## LOC123105863 Aconitate hydratase, Triticum aestivum

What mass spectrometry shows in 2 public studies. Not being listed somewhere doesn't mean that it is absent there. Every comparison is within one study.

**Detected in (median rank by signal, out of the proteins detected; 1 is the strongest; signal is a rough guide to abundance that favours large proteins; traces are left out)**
- root — no. 51 of 6100 (1 study)
- leaf — no. 460 of 4100 (1 study)

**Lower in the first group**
- leaves of hydroponically grown wheat seedlings (cultivar Leningradskaya 6) | drought (20% PEG-6000, 8 days) vs control | 1.5× (n=3)